**Long-chain fatty acid transport protein 5 (Slc27a5), Rattus norvegicus**

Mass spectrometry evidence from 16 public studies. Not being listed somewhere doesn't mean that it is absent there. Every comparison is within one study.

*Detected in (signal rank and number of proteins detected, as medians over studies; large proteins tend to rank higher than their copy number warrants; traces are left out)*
  liver: #330 of 3000 (14 studies, middle half 230 to 450)
  primary hepatocytes: #300 of 2200 (1 study)
  kidney: #1700 of 2900 (1 study)
  lung: #1600 of 2700 (1 study)
  testis: #1800 of 2900 (1 study)

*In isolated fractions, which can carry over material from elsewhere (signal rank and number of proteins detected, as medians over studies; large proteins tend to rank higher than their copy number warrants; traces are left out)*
  liver, microsomes: #50 of 5400 (1 study)

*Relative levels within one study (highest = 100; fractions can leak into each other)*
  liver 100, kidney 10, lung 6, testis 4

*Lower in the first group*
  liver of adult female Wistar rats | pregnancy (day 18 of gestation) vs non-pregnant | 1.7x (n=7)
  liver of rats | ZSF1 obese HFpEF vs WKY control | 1.9x (n=5)

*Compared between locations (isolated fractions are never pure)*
  Rattus norvegicus | brain vs liver | quantified only in liver (n=3)
  Rattus norvegicus | testis vs liver, both fresh frozen | 25x lower (n=4)